== Danio rerio Metaxin (mtx1b) ==

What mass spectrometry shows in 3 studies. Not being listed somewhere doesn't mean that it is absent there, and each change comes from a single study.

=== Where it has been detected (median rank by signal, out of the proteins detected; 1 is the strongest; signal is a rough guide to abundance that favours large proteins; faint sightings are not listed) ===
sperm — #1700 of 4700 (1 study)
ventricle — #2300 of 5000 (1 study)
atrium — #2900 of 5300 (1 study)
larval trunk — #4000 of 5700 (1 study)